## Nuclear migration protein nudC (NUDC), Gallus gallus [Q5ZIN1]

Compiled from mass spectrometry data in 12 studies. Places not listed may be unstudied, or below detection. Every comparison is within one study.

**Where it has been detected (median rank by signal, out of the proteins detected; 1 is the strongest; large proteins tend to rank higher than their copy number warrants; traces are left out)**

DT40 cells  no. 210 of 5100 (2 studies, 150 to 270)
embryonic fibroblasts  no. 210 of 2300 (1 study)
midbrain  no. 450 of 5800 (1 study)
bursa of Fabricius (Gallus gallus with Reticuloendotheliosis virus)  no. 510 of 5600 (1 study)
brain  no. 790 of 6300 (1 study)
DF-1 cells  no. 540 of 2800 (1 study)
chondrogenic micromass culture  no. 870 of 5900 (1 study)
DF-1 cells (Gallus gallus with Infectious bursal disease virus)  no. 670 of 2900 (1 study)
liver  no. 1000 of 3300 (2 studies, 740 to 1300)
upper beak epithelium  no. 760 of 1500 (1 study)
egg tooth  no. 780 of 1400 (1 study)

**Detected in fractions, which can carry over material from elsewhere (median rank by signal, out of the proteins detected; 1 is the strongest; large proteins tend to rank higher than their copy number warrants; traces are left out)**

DT40 cells, chromatin  no. 1200 of 4200 (1 study)

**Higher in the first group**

day 15 vs day 1 of chondrogenic culture [chondrogenic micromass cultures from chicken embryonic limb bud chondroprogenitor cells]: 1.7x (n=3)

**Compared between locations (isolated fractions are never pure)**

migrasomes (collagen) vs cell body [Gallus gallus embryo cells]: 1.4x lower (n=3)
migrasomes (trypsin) vs cell body [Gallus gallus embryo cells]: 1.7x lower (n=2)